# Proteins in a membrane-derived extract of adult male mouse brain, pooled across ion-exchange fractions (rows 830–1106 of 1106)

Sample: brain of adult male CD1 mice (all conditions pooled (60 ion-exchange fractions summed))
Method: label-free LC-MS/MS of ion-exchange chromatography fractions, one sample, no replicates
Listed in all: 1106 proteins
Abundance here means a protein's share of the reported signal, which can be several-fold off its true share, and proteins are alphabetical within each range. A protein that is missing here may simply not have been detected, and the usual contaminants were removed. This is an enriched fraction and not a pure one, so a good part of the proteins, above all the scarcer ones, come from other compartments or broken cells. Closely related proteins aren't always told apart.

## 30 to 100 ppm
Adprs (ADP-ribosylhydrolase ARH3) [Q8CG72]: annotated in: nucleus and cytoplasm
Ahsa1 (Activator of 90 kDa heat shock protein ATPase homolog 1) [Q8BK64]: annotated in: cytoplasm and cytosol
Apeh (Acylamino-acid-releasing enzyme) [Q8R146]: annotated in: cytoplasm
Arl3 (ADP-ribosylation factor-like protein 3) [Q9WUL7]: annotated in: Golgi and cytoplasm
Arpp19 (cAMP-regulated phosphoprotein 19) [P56212]: annotated in: cytoplasm
Atp1a1 (Sodium/potassium-transporting ATPase subunit alpha-1) [Q8VDN2]: annotated in: cell membrane and basolateral cell membrane
Btf3l4 (Transcription factor BTF3 homolog 4) [Q9CQH7]
Cadm4 (Cell adhesion molecule 4) [Q8R464]: annotated in: membrane
Ciapin1 (Anamorsin) [Q8WTY4]: annotated in: cytoplasm and nucleus
Cox17 (Cytochrome c oxidase copper chaperone) [P56394]: annotated in: mitochondrion and cytoplasm
Cttn (Src substrate cortactin) [Q60598]: annotated in: cytoplasm and cytoskeleton
Cyc1 (Cytochrome c1, heme protein, mitochondrial) [Q9D0M3]: annotated in: mitochondrion
Eif4e (Eukaryotic translation initiation factor 4E) [P63073]: annotated in: cytoplasm and p-body
Ephx2 (Bifunctional epoxide hydrolase 2) [P34914]: annotated in: cytoplasm and peroxisome
Farsb (Phenylalanine--tRNA ligase beta subunit) [Q9WUA2]: annotated in: cytoplasm
Fdx2 (Ferredoxin-2, mitochondrial) [Q9CPW2]: annotated in: mitochondrion
Fgf1 (Fibroblast growth factor 1) [P61148]: annotated in: secreted and cytoplasm
Fkbp4 (Peptidyl-prolyl cis-trans isomerase FKBP4) [P30416]: annotated in: cytoplasm and cytosol
Fxn (Frataxin, mitochondrial) [O35943]: annotated in: mitochondrion and cytoplasm
Gna11 (Guanine nucleotide-binding protein subunit alpha-11) [P21278]: annotated in: cell membrane and cytoplasm
H1-4/H1-2/H1-3 (Histone H1.4) [P43274]: annotated in: nucleus and chromosome
Iba57 (Iron-sulfur cluster assembly factor IBA57, mitochondrial) [Q8CAK1]: annotated in: mitochondrion
Ighg/Ighg2a (Ig gamma-2A chain C region, A allele) [P01863]
Jpt1 (Jupiter microtubule associated homolog 1) [P97825]: annotated in: nucleus and cytoplasm
Lactb2 (Endoribonuclease LACTB2) [Q99KR3]: annotated in: mitochondrion
Mars2 (Methionine--tRNA ligase, mitochondrial) [Q499X9]: annotated in: mitochondrion
Mesd (LRP chaperone MESD) [Q9ERE7]: annotated in: endoplasmic reticulum
Mien1 (Migration and invasion enhancer 1) [Q9CQ86]: annotated in: cytoplasm and cytosol
Msra (Mitochondrial peptide methionine sulfoxide reductase) [Q9D6Y7]: annotated in: mitochondrion and cytoplasm
Mtres1 (Mitochondrial transcription rescue factor 1) [Q9CQF4]: annotated in: mitochondrion
Myh10/Myh9 (Myosin-10) [Q61879]: annotated in: cell projection and lamellipodium
Myh13 (Myosin, heavy polypeptide 13, skeletal muscle) [B1AR69]
Nceh1 (Neutral cholesterol ester hydrolase 1) [Q8BLF1]: annotated in: cell membrane and microsome
Npc2 (NPC intracellular cholesterol transporter 2) [Q9Z0J0]: annotated in: secreted and endoplasmic reticulum
Nudcd3 (NudC domain-containing protein 3) [Q8R1N4]
Numbl (Numb-like protein) [O08919]: annotated in: cytoplasm
Nutf2 (Nuclear transport factor 2) [P61971]: annotated in: cytoplasm and cytosol
Ocrl (Inositol polyphosphate 5-phosphatase OCRL) [Q6NVF0]: annotated in: cytoplasmic vesicle and phagosome membrane
Pak2 (Serine/threonine-protein kinase PAK 2) [Q8CIN4]: annotated in: cytoplasm and nucleus
Pgam2 (Phosphoglycerate mutase 2) [O70250]
Phf24 (PHD finger protein 24) [Q80TL4]
Plec (Plectin) [Q9QXS1]: annotated in: cytoplasm and cytoskeleton
Pofut1 (GDP-fucose protein O-fucosyltransferase 1) [Q91ZW2]: annotated in: endoplasmic reticulum
Ppp1cc (Serine/threonine-protein phosphatase PP1-gamma catalytic subunit) [P63087]: annotated in: cytoplasm and nucleus
Rabggta (Geranylgeranyl transferase type-2 subunit alpha) [Q9JHK4]
Rexo2 (Oligoribonuclease, mitochondrial) [Q9D8S4]: annotated in: mitochondrion and cytoplasm
Rmdn1 (Regulator of microtubule dynamics protein 1) [Q9DCV4]: annotated in: cytoplasm and cytoskeleton
Rpl12 (Large ribosomal subunit protein uL11) [P35979]: annotated in: cytoplasm
Rpl22 (Large ribosomal subunit protein eL22) [P67984]: annotated in: cytoplasm
Rpl7a (Large ribosomal subunit protein eL8) [P12970]: annotated in: cytoplasm
Rps15a (Small ribosomal subunit protein uS8) [P62245]: annotated in: cytoplasm and nucleus
Sbds (Ribosome maturation protein SBDS) [P70122]: annotated in: cytoplasm and nucleus
Setd7 (Histone-lysine N-methyltransferase SETD7) [Q8VHL1]: annotated in: nucleus and chromosome
Smap2 (Stromal membrane-associated protein 2) [Q7TN29]: annotated in: cytoplasm
Timm13 (Mitochondrial import inner membrane translocase subunit Tim13) [P62075]: annotated in: mitochondrion
Tomm34 (Mitochondrial import receptor subunit TOM34) [Q9CYG7]: annotated in: cytoplasm and mitochondrion

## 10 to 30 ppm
1110002E22Rik (Uncharacterized protein C4orf54 homolog) [E0CYV9]
Aamdc (Mth938 domain-containing protein) [Q8R0P4]: annotated in: cytoplasm
Abhd11 (sn-1-specific diacylglycerol lipase ABHD11) [Q8K4F5]: annotated in: mitochondrion
Abhd14b (Putative protein-lysine deacylase ABHD14B) [Q8VCR7]: annotated in: cytoplasm and nucleus
Acads (Short-chain specific acyl-CoA dehydrogenase, mitochondrial) [Q07417]: annotated in: mitochondrion
Acp6 (Lysophosphatidic acid phosphatase type 6) [Q8BP40]: annotated in: mitochondrion
Actr3b (Actin-related protein 3B) [Q641P0]: annotated in: cytoplasm and cytoskeleton
Adi1 (Acireductone dioxygenase) [Q99JT9]: annotated in: cytoplasm and nucleus
Ado (2-aminoethanethiol dioxygenase) [Q6PDY2]
Adprh (ADP-ribosylhydrolase ARH1) [P54923]
Agap3 (Arf-GAP with GTPase, ANK repeat and PH domain-containing protein 3) [Q8VHH5]: annotated in: cytoplasm
Agfg1 (Arf-GAP domain and FG repeat-containing protein 1) [Q8K2K6]: annotated in: nucleus and cytoplasmic vesicle
Akr1e2 (1,5-anhydro-D-fructose reductase) [Q9DCT1]: annotated in: cytoplasm
Amacr (Alpha-methylacyl-CoA racemase) [O09174]: annotated in: peroxisome and mitochondrion
Amt (Aminomethyltransferase, mitochondrial) [Q8CFA2]: annotated in: mitochondrion
Anxa4 (Annexin A4) [P97429]: annotated in: zymogen granule membrane
Ap1m1 (AP-1 complex subunit mu-1) [P35585]: annotated in: Golgi and cytoplasmic vesicle
Aprt (Adenine phosphoribosyltransferase) [P08030]: annotated in: cytoplasm
Arhgap26 (Rho GTPase-activating protein 26) [Q6ZQ82]: annotated in: cell junction and focal adhesion
Arl8a/Arl8b (ADP-ribosylation factor-like protein 8A) [Q8VEH3]: annotated in: late endosome membrane and lysosome
Arpin (Arpin) [Q9D0A3]: annotated in: cell projection and lamellipodium
Ass1 (Argininosuccinate synthase) [P16460]: annotated in: cytoplasm and cytosol
Bles03 (UPF0696 protein C11orf68 homolog) [Q8VD62]
Bola1 (BolA-like protein 1) [Q9D8S9]: annotated in: mitochondrion
Brk1 (Protein BRICK1) [Q91VR8]: annotated in: cytoplasm and cytoskeleton
Brox (BRO1 domain-containing protein BROX) [Q8K2Q7]: annotated in: nucleus
Cadps (Calcium-dependent secretion activator 1) [Q80TJ1]: annotated in: synapse and cytoplasmic vesicle
Camk4 (Calcium/calmodulin-dependent protein kinase type IV) [P08414]: annotated in: cytoplasm and nucleus
Cap2 (Adenylyl cyclase-associated protein 2) [Q9CYT6]: annotated in: cell membrane
Ces1c (Carboxylesterase 1C) [P23953]: annotated in: endoplasmic reticulum
Cfap61 (Cilia- and flagella-associated protein 61) [Q8CEL2]: annotated in: cytoplasm and cytoskeleton
Chp1 (Calcineurin B homologous protein 1) [P61022]: annotated in: nucleus and cytoplasm
Clic1 (Chloride intracellular channel protein 1) [Q9Z1Q5]: annotated in: nucleus and cytoplasm
Coa6 (Cytochrome c oxidase assembly factor 6 homolog) [Q8BGD8]: annotated in: mitochondrion
Cplx1 (Complexin-1) [P63040]: annotated in: cytoplasm and cytosol
Cpne1 (Copine-1) [Q8C166]: annotated in: nucleus and cytoplasm
Cpox (Oxygen-dependent coproporphyrinogen-III oxidase, mitochondrial) [P36552]: annotated in: mitochondrion
Crot (Peroxisomal carnitine O-octanoyltransferase) [Q9DC50]: annotated in: peroxisome
Cryl1 (Lambda-crystallin homolog) [Q99KP3]: annotated in: cytoplasm
Csde1 (Cold shock domain-containing protein E1) [Q91W50]: annotated in: cytoplasm and stress granule
Cth (Cystathionine gamma-lyase) [Q8VCN5]: annotated in: cytoplasm
Czib (CXXC motif containing zinc binding protein) [Q8BHG2]
Dbt (Lipoamide acyltransferase component of branched-chain alpha-keto acid dehydrogenase complex, mitochondrial) [P53395]: annotated in: mitochondrion
Dctn5 (Dynactin subunit 5) [Q9QZB9]: annotated in: cytoplasm and cytoskeleton
Ddx5/Ddx17 (Probable ATP-dependent RNA helicase DDX5) [Q61656]: annotated in: nucleus and nucleolus
Denr (Density-regulated protein) [Q9CQJ6]: annotated in: cytoplasm
Dhdh (Trans-1,2-dihydrobenzene-1,2-diol dehydrogenase) [Q9DBB8]
Dhx15 (ATP-dependent RNA helicase DHX15) [O35286]: annotated in: nucleus and nucleolus
Dip2b (Disco-interacting protein 2 homolog B) [Q3UH60]: annotated in: cell projection and dendrite
Dmac2l (ATP synthase subunit s, mitochondrial) [Q9CRA7]: annotated in: mitochondrion
Dnpep (Aspartyl aminopeptidase) [Q9Z2W0]: annotated in: cytoplasm
Dsp (Desmoplakin) [E9Q557]: annotated in: cell junction and desmosome
Dtd2 (D-aminoacyl-tRNA deacylase 2) [Q8BHA3]: annotated in: cytoplasm
Eif1b/Eif1 (Eukaryotic translation initiation factor 1b) [Q9CXU9]
Eif2s3x/Eif2s3y (Eukaryotic translation initiation factor 2 subunit 3, X-linked) [Q9Z0N1]: annotated in: cytoplasm and cytosol
Eif3d (Eukaryotic translation initiation factor 3 subunit D) [O70194]: annotated in: cytoplasm
Eif6 (Eukaryotic translation initiation factor 6) [O55135]: annotated in: cytoplasm and nucleus
Eipr1 (EARP and GARP complex-interacting protein 1) [Q8K0G5]: annotated in: Golgi
Enoph1 (Enolase-phosphatase E1) [Q8BGB7]: annotated in: cytoplasm and nucleus
Extl2 (Exostosin-like 2) [Q9ES89]: annotated in: endoplasmic reticulum
Fbxl16 (F-box/LRR-repeat protein 16) [A2RT62]
Fdxr (NADPH:adrenodoxin oxidoreductase, mitochondrial) [Q61578]: annotated in: mitochondrion
Fermt2 (Fermitin family homolog 2) [Q8CIB5]: annotated in: cytoplasm and cell cortex
Ganc (Neutral alpha-glucosidase C) [Q8BVW0]
Gars1 (Glycine--tRNA ligase) [Q9CZD3]: annotated in: cytoplasm and mitochondrion
Gatd1 (Glutamine amidotransferase-like class 1 domain-containing protein 1) [Q8BFQ8]: annotated in: secreted and early endosome
Gatm (Glycine amidinotransferase, mitochondrial) [Q9D964]: annotated in: mitochondrion
Gcat (2-amino-3-ketobutyrate coenzyme A ligase, mitochondrial) [O88986]: annotated in: mitochondrion and nucleus
Gdap1l1 (Ganglioside-induced differentiation-associated protein 1-like 1) [Q8VE33]
Ggct (Gamma-glutamylcyclotransferase) [Q9D7X8]
Gldc (Glycine dehydrogenase (decarboxylating), mitochondrial) [Q91W43]: annotated in: mitochondrion
Gmppa (Mannose-1-phosphate guanylyltransferase regulatory subunit alpha) [Q922H4]: annotated in: cytoplasm
Gmpr (GMP reductase 1) [Q9DCZ1]
Gna13 (Guanine nucleotide-binding protein subunit alpha-13) [P27601]: annotated in: membrane and melanosome
Gnpda1 (Glucosamine-6-phosphate deaminase 1) [O88958]: annotated in: cytoplasm
Gpt2 (Alanine aminotransferase 2) [Q8BGT5]
H3-3a/H3c2/H3c1/… (Histone H3.3) [P84244]: annotated in: nucleus and chromosome
H4c1 (Histone H4) [P62806]: annotated in: nucleus and chromosome
Hadhb (Trifunctional enzyme subunit beta, mitochondrial) [Q99JY0]: annotated in: mitochondrion and endoplasmic reticulum
Hdhd2 (Haloacid dehalogenase-like hydrolase domain-containing protein 2) [Q3UGR5]
Hmgb3 (High mobility group protein B3) [O54879]: annotated in: nucleus and chromosome
Hnrnpu (Heterogeneous nuclear ribonucleoprotein U) [Q8VEK3]: annotated in: nucleus and chromosome
Hypk (Huntingtin-interacting protein K) [Q9CR41]: annotated in: nucleus and cytoplasm
Irag1 (Inositol 1,4,5-triphosphate receptor associated 1) [Q9WUX5]: annotated in: membrane and cytoplasm
Jup (Junction plakoglobin) [Q02257]: annotated in: cell junction and adherens junction
Khk (Ketohexokinase) [P97328]
Kif2a (Kinesin-like protein KIF2A) [P28740]: annotated in: cytoplasm and cytoskeleton
Kpna3 (Importin subunit alpha-4) [O35344]: annotated in: cytoplasm and nucleus
Kyat3 (Kynurenine--oxoglutarate transaminase 3) [Q71RI9]
Lyz1/Lyz2 (Lysozyme C-1) [P17897]: annotated in: secreted
Map3k19 (Mitogen-activated protein kinase kinase kinase 19) [E9Q3S4]
Map7d2 (MAP7 domain-containing protein 2) [A2AG50]: annotated in: cytoplasm and cytoskeleton
Mapre2 (Microtubule-associated protein RP/EB family member 2) [Q8R001]: annotated in: cytoplasm and cytoskeleton
Mccc1 (Methylcrotonoyl-CoA carboxylase subunit alpha, mitochondrial) [Q99MR8]: annotated in: mitochondrion
Mccc2 (Methylcrotonoyl-CoA carboxylase beta chain, mitochondrial) [Q3ULD5]: annotated in: mitochondrion
Mob1a/Mob1b (MOB kinase activator 1A) [Q921Y0]
Mrpl40 (Large ribosomal subunit protein mL40) [Q9Z2Q5]: annotated in: mitochondrion
Msrb2 (Methionine-R-sulfoxide reductase B2, mitochondrial) [Q78J03]: annotated in: mitochondrion
Mthfd1 (C-1-tetrahydrofolate synthase, cytoplasmic) [Q922D8]: annotated in: cytoplasm
Mthfd1l (Monofunctional C1-tetrahydrofolate synthase, mitochondrial) [Q3V3R1]: annotated in: mitochondrion
Ndufa4 (Cytochrome c oxidase subunit NDUFA4) [Q62425]: annotated in: mitochondrion
Ndufaf5 (Arginine-hydroxylase NDUFAF5, mitochondrial) [A2APY7]: annotated in: mitochondrion
Ndufs3 (NADH dehydrogenase [ubiquinone] iron-sulfur protein 3, mitochondrial) [Q9DCT2]: annotated in: mitochondrion
Necap2 (Adaptin ear-binding coat-associated protein 2) [Q9D1J1]: annotated in: cytoplasmic vesicle and clathrin-coated vesicle membrane
Nenf (Neudesin) [Q9CQ45]: annotated in: secreted and extracellular space
Nln (Neurolysin, mitochondrial) [Q91YP2]: annotated in: mitochondrion and cytoplasm
Nme3 (Nucleoside diphosphate kinase 3) [Q9WV85]: annotated in: mitochondrion and cytoplasm
Nptx1 (Neuronal pentraxin-1) [Q62443]: annotated in: secreted and cytoplasmic vesicle
Nptxr (Neuronal pentraxin receptor) [Q99J85]: annotated in: membrane
Nqo1 (NAD(P)H dehydrogenase [quinone] 1) [Q64669]: annotated in: cytoplasm and cytosol
Nucb1 (Nucleobindin-1) [Q02819]: annotated in: Golgi and cytoplasm
Nudt16 (U8 snoRNA-decapping enzyme) [Q6P3D0]: annotated in: nucleus and nucleolus
Omg (Oligodendrocyte-myelin glycoprotein) [Q63912]: annotated in: cell membrane
Oscp1 (Protein OSCP1) [Q8BHW2]: annotated in: basal cell membrane
Padi2 (Protein-arginine deiminase type-2) [Q08642]: annotated in: cytoplasm
Pam (Peptidyl-glycine alpha-amidating monooxygenase) [P97467]: annotated in: cytoplasmic vesicle and secretory vesicle membrane
Pcbd1 (Pterin-4-alpha-carbinolamine dehydratase) [P61458]: annotated in: cytoplasm and nucleus
Pcsk1 (Neuroendocrine convertase 1) [P63239]: annotated in: cytoplasmic vesicle and secretory vesicle
Pcsk2 (Neuroendocrine convertase 2) [P21661]: annotated in: cytoplasmic vesicle and secretory vesicle
Pdk2 ([Pyruvate dehydrogenase (acetyl-transferring)] kinase isozyme 2, mitochondrial) [Q9JK42]: annotated in: mitochondrion
Pdpr (Pyruvate dehydrogenase phosphatase regulatory subunit, mitochondrial) [Q7TSQ8]: annotated in: mitochondrion
Pgam5 (Serine/threonine-protein phosphatase PGAM5, mitochondrial) [Q8BX10]: annotated in: mitochondrion
Pip4k2c (Phosphatidylinositol 5-phosphate 4-kinase type-2 gamma) [Q91XU3]: annotated in: endoplasmic reticulum and cytoplasm
Plaa (Phospholipase A-2-activating protein) [P27612]: annotated in: nucleus and cytoplasm
Pls1 (Plastin-1) [Q3V0K9]: annotated in: cytoplasm and cell projection
Pmm2 (Phosphomannomutase 2) [Q9Z2M7]: annotated in: cytoplasm
Pmpcb (Mitochondrial-processing peptidase subunit beta) [Q9CXT8]: annotated in: mitochondrion
Ppm1f (Protein phosphatase 1F) [Q8CGA0]
Psmd9 (26S proteasome non-ATPase regulatory subunit 9) [Q9CR00]
Psme1 (Proteasome activator complex subunit 1) [P97371]
Puf60 (Poly(U)-binding-splicing factor PUF60) [Q3UEB3]: annotated in: nucleus
Q8VE95 (UPF0598 protein C8orf82 homolog)
Rbbp4 (Histone-binding protein RBBP4) [Q60972]: annotated in: nucleus and chromosome
Rpl9 (Large ribosomal subunit protein uL6) [P51410]: annotated in: cytoplasm
Rps12 (Small ribosomal subunit protein eS12) [P63323]: annotated in: nucleus and nucleolus
Rps21 (Small ribosomal subunit protein eS21) [Q9CQR2]: annotated in: cytoplasm and cytosol
S100a1 (Protein S100-A1) [P56565]: annotated in: cytoplasm and sarcoplasmic reticulum
Scg5 (Neuroendocrine protein 7B2) [P12961]: annotated in: secreted
Scly (Selenocysteine lyase) [Q9JLI6]: annotated in: cytoplasm and cytosol
Sdhaf4 (Succinate dehydrogenase assembly factor 4, mitochondrial) [Q8BTE0]: annotated in: mitochondrion
Selenom (Selenoprotein M) [Q8VHC3]: annotated in: cytoplasm and perinuclear region
Septin5 (Septin-5) [Q9Z2Q6]: annotated in: cytoplasm and cytoskeleton
Sh3bgrl2 (SH3 domain-binding glutamic acid-rich-like protein 2) [Q8BG73]: annotated in: nucleus
Sh3gl1 (Endophilin-A2) [Q62419]: annotated in: cytoplasm and early endosome membrane
Smap1 (Stromal membrane-associated protein 1) [Q91VZ6]: annotated in: cell membrane
Snx27 (Sorting nexin-27) [Q3UHD6]: annotated in: early endosome membrane and cytoplasm
Sptbn2 (Spectrin beta chain) [Q68FG2]
Ssbp1 (Single-stranded DNA-binding protein, mitochondrial) [Q9CYR0]: annotated in: mitochondrion
Stub1 (E3 ubiquitin-protein ligase CHIP) [Q9WUD1]: annotated in: cytoplasm and nucleus
Sumf2 (Inactive C-alpha-formylglycine-generating enzyme 2) [Q8BPG6]: annotated in: endoplasmic reticulum
Taco1 (Translational activator of cytochrome c oxidase 1) [Q8K0Z7]: annotated in: mitochondrion
Tars1 (Threonine--tRNA ligase 1, cytoplasmic) [Q9D0R2]: annotated in: cytoplasm
Tigar (Fructose-2,6-bisphosphatase TIGAR) [Q8BZA9]: annotated in: cytoplasm and nucleus
Tpmt (Thiopurine S-methyltransferase) [O55060]: annotated in: cytoplasm
Triap1 (TP53-regulated inhibitor of apoptosis 1) [Q9D8Z2]: annotated in: mitochondrion
Trim2 (Tripartite motif-containing protein 2) [Q9ESN6]: annotated in: cytoplasm
Tubb4b/Tubb5/Tubb3 (Tubulin beta-4B chain) [P68372]: annotated in: cytoplasm and cytoskeleton
Tufm (Elongation factor Tu, mitochondrial) [Q8BFR5]: annotated in: mitochondrion
Twf2 (Twinfilin-2) [Q9Z0P5]: annotated in: cytoplasm and cytoskeleton
Uap1 (UDP-N-acetylhexosamine pyrophosphorylase) [Q91YN5]: annotated in: cytoplasm and cytosol
Uba3 (NEDD8-activating enzyme E1 catalytic subunit) [Q8C878]
Ube2d1 (Ubiquitin-conjugating enzyme E2 D1) [P61080]: annotated in: cytoplasm
Ubxn1 (UBX domain-containing protein 1) [Q922Y1]: annotated in: cytoplasm
Ufc1 (Ubiquitin-fold modifier-conjugating enzyme 1) [Q9CR09]
Uros (Uroporphyrinogen-III synthase) [P51163]: annotated in: cytoplasm and cytosol
Wdfy3 (WD repeat and FYVE domain-containing protein 3) [Q6VNB8]: annotated in: nucleus and cytoplasm
Wdr13 (WD repeat-containing protein 13) [Q91V09]: annotated in: nucleus
Wdr54 (WD repeat-containing protein 54) [Q9R0D8]: annotated in: vesicle and cytoplasm

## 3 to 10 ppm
Abracl (Costars family protein ABRACL) [Q4KML4]
Acadsb (Short/branched chain specific acyl-CoA dehydrogenase, mitochondrial) [Q9DBL1]: annotated in: mitochondrion
Acot1 (Acyl-coenzyme A thioesterase 1) [O55137]: annotated in: cytoplasm and cytosol
As3mt (Arsenite methyltransferase) [Q91WU5]: annotated in: cytoplasm and cytosol
Baiap2 (BAR/IMD domain-containing adapter protein 2) [Q8BKX1]: annotated in: cytoplasm and membrane
Ca7 (Carbonic anhydrase 7) [Q9ERQ8]: annotated in: cytoplasm
Cars2 (Probable cysteine--tRNA ligase, mitochondrial) [Q8BYM8]: annotated in: mitochondrion
Ckap5 (Cytoskeleton-associated protein 5) [A2AGT5]: annotated in: cytoplasm and cytoskeleton
Cmpk2 (UMP-CMP kinase 2, mitochondrial) [Q3U5Q7]: annotated in: mitochondrion
Csad (Cysteine sulfinic acid decarboxylase) [Q9DBE0]
Csnk1d/Csnk1e (Casein kinase I isoform delta) [Q9DC28]: annotated in: cytoplasm and nucleus
Dao (D-amino-acid oxidase) [P18894]: annotated in: peroxisome and cytoplasm
Ehd3 (EH domain-containing protein 3) [Q9QXY6]: annotated in: recycling endosome membrane and cell membrane
Fam185a (Protein FAM185A) [Q7TPD2]
Galk2 (N-acetylgalactosamine kinase) [Q68FH4]
Galm (Galactose mutarotase) [Q8K157]: annotated in: cytoplasm
Gart (Trifunctional purine biosynthetic protein adenosine-3) [Q64737]
Isca1 (Iron-sulfur cluster assembly 1 homolog, mitochondrial) [Q9D924]: annotated in: mitochondrion
Lamtor3 (Ragulator complex protein LAMTOR3) [O88653]: annotated in: late endosome membrane
Lancl3 (LanC-like protein 3) [Q8CD19]
Lsm8 (U6 snRNA-associated Sm-like protein LSm8) [Q6ZWM4]: annotated in: nucleus
Lyplal1 (Lysophospholipase-like protein 1) [Q3UFF7]: annotated in: cytoplasm and cytosol
Minpp1 (Multiple inositol polyphosphate phosphatase 1) [Q9Z2L6]: annotated in: endoplasmic reticulum and secreted
Mlycd (Malonyl-CoA decarboxylase, mitochondrial) [Q99J39]: annotated in: cytoplasm and mitochondrion
Nae1 (NEDD8-activating enzyme E1 regulatory subunit) [Q8VBW6]: annotated in: cell membrane
Nfs1 (Cysteine desulfurase) [Q9Z1J3]: annotated in: mitochondrion
Nherf2 (Na(+)/H(+) exchange regulatory cofactor NHE-RF2) [Q9JHL1]: annotated in: endomembrane system and nucleus
Nhlrc2 (NHL repeat-containing protein 2) [Q8BZW8]: annotated in: cytoplasm and cytosol
Npepl1 (Probable aminopeptidase NPEPL1) [Q6NSR8]
Nqo2 (Ribosyldihydronicotinamide dehydrogenase [quinone]) [Q9JI75]: annotated in: cytoplasm
Nt5c3a (Cytosolic 5'-nucleotidase 3A) [Q9D020]: annotated in: cytoplasm
Nt5m (5'(3')-deoxyribonucleotidase, mitochondrial) [Q8VCE6]: annotated in: mitochondrion
Nudc (Nuclear migration protein nudC) [O35685]: annotated in: cytoplasm and cytoskeleton
Pck2 (Phosphoenolpyruvate carboxykinase [GTP], mitochondrial) [Q8BH04]: annotated in: mitochondrion
Pdlim1 (PDZ and LIM domain protein 1) [O70400]: annotated in: cytoplasm and cytoskeleton
Poglut1 (Protein O-glucosyltransferase 1) [Q8BYB9]: annotated in: endoplasmic reticulum
Poldip2 (Polymerase delta-interacting protein 2) [Q91VA6]: annotated in: mitochondrion and nucleus
Ppil1 (Peptidyl-prolyl cis-trans isomerase-like 1) [Q9D0W5]: annotated in: nucleus
Ptgr1 (Prostaglandin reductase 1) [Q91YR9]: annotated in: cytoplasm
Pym1 (Partner of Y14 and mago) [Q8CHP5]: annotated in: cytoplasm and nucleus
QNG1 (Queuosine 5'-phosphate N-glycosylase/hydrolase) [G3X8U3]
Rab14 (Ras-related protein Rab-14) [Q91V41]: annotated in: recycling endosome and early endosome membrane
Rab2b/Rab2a (Ras-related protein Rab-2B) [P59279]: annotated in: cell membrane and endoplasmic reticulum
Rars1 (Arginine--tRNA ligase, cytoplasmic) [Q9D0I9]: annotated in: cytoplasm and cytosol
Rpl27 (Large ribosomal subunit protein eL27) [P61358]: annotated in: cytoplasm and cytosol
Sars2 (Serine--tRNA ligase, mitochondrial) [Q9JJL8]: annotated in: mitochondrion
Scyl2 (SCY1-like protein 2) [Q8CFE4]: annotated in: cytoplasmic vesicle and clathrin-coated vesicle
Ssb (Lupus La protein homolog) [P32067]: annotated in: nucleus
Tgm2 (Protein-glutamine gamma-glutamyltransferase 2) [P21981]: annotated in: cytoplasm and cytosol
Tmem106b (Transmembrane protein 106B) [Q80X71]: annotated in: late endosome membrane and lysosome
Zbtb8os (Protein archease) [Q505B7]
Zfr (Zinc finger RNA-binding protein) [O88532]: annotated in: nucleus and cytoplasm

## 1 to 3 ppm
Chat (Choline O-acetyltransferase) [Q03059]